**TG 14:0_18:2_22:5**

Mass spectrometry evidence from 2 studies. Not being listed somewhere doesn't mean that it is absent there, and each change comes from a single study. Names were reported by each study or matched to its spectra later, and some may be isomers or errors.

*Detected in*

- U2OS cells (Homo sapiens): 1 study
- retina (Mus musculus): 1 study

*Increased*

- dimerizer (8 h) vs untreated [human U2OS osteosarcoma cells expressing Dmr-PERK]: 1.8× (n=3)
- dimerizer (24 h) vs untreated [human U2OS osteosarcoma cells expressing Dmr-PERK]: 2.7× (n=3)